== ACL5 Thermospermine synthase ACAULIS5, Arabidopsis thaliana ==

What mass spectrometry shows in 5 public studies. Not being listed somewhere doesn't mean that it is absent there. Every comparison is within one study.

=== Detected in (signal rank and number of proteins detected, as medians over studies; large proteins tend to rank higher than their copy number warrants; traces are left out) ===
seedling  rank 3000 of 5400 (2 studies, 2600 to 3500)
root  rank 3800 of 7300 (2 studies, 3000 to 4600)

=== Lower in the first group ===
lon1-1 mutant vs wild type Col-0 [8-day-old dark-grown seedlings of Arabidopsis thaliana]: 2.2× (n=3)
carbon starvation vs control with carbon, in atg5 knockout [Arabidopsis thaliana plants]: quantified only in atg5 control (n=4)
carbon starvation vs control with carbon, in atg7 knockout [Arabidopsis thaliana plants]: quantified only in atg7 control (n=4)
carbon starvation vs control with carbon, in atg8 nine-gene mutant [Arabidopsis thaliana plants]: quantified only in atg8 control (n=4)